## Tb927.1.3250 (Domain of unknown function (DUF4456), putative) in Trypanosoma brucei

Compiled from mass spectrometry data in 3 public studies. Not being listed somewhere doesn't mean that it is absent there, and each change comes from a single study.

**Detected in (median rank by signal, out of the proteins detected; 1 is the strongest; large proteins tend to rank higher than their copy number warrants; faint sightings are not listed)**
- bloodstream-form parasites (Trypanosoma brucei brucei with Mus musculus) [#2200 of 5300 (1 study)]
- bloodstream form [#2100 of 3900 (1 study)]
- cultured cells [#2500 of 3700 (1 study)]